LeXET2 Xyloglucan endotransglucosylase/hydrolase in Solanum lycopersicum

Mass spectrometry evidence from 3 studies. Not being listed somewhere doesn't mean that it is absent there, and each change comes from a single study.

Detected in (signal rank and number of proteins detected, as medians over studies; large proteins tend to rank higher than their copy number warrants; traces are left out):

- leaf	rank 730 of 2100 (1 study)

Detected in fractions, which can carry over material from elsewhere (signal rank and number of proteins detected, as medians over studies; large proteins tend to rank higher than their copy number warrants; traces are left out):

- leaf, apoplast	rank 27 of 520 (1 study)
- phloem exudate	rank 57 of 1900 (1 study)